Nucleobindin 2a (nucb2a), Danio rerio [F1QW82]

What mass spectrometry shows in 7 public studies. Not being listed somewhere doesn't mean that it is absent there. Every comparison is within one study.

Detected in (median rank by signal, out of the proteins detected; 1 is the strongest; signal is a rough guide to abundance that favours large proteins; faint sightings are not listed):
larval trunk [rank 1100 of 5700 (1 study)]
ventricle [rank 1200 of 5000 (1 study)]
atrium [rank 1300 of 5300 (1 study)]
liver [rank 1400 of 5200 (1 study)]
endothelial cells [rank 1000 of 2000 (1 study)]
eye [rank 1800 of 2700 (1 study)]
larva [rank 3600 of 6000 (1 study)]
PAC2 cells [rank 3700 of 6400 (1 study)]

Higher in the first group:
day 28 (late stationary phase) vs day 4 (early exponential phase) [zebrafish PAC2 embryonic cell line cultured cells]: 2.6x (n=3)